# Rcor1 – REST corepressor 1 in Rattus norvegicus

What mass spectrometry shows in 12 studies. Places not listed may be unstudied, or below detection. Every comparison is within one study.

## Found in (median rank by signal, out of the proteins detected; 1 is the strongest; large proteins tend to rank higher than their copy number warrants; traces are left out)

PC12 cells: rank 1300 of 3700 (2 studies, 790 to 1800)
INS-1E cells: rank 2500 of 10000 (1 study)
NR8383 cells: rank 2200 of 6000 (1 study)
primitive heart tube: rank 2600 of 7100 (1 study)
cultured neuronal cells: rank 2400 of 6300 (1 study)
R28 cells: rank 2000 of 4200 (1 study)
heart primordium: rank 3100 of 7200 (1 study)
thymus: rank 2400 of 3800 (1 study)
astrocytes: rank 2500 of 3700 (1 study)
INS-1 cells: rank 3200 of 5000 (1 study)
neurointermediate lobe of pituitary: rank 4100 of 6800 (1 study)
cardiomyocytes: rank 3700 of 5500 (1 study)

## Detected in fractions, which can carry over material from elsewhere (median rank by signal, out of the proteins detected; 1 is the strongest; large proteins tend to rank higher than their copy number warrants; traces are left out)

INS-1E cells, nucleus: rank 1100 of 9300 (1 study)
INS-1E cells, membranes: rank 1700 of 9300 (1 study)

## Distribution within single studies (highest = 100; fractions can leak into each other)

fractions of INS-1E cells: nucleus 100, membranes 38, whole 25, cytoplasm 7

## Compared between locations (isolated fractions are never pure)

Rattus norvegicus INS-1E cells | cytoplasm vs total lysate | 4.3-fold lower (n=3)
Rattus norvegicus INS-1E cells | nucleus vs total lysate | 3.8-fold higher (n=3)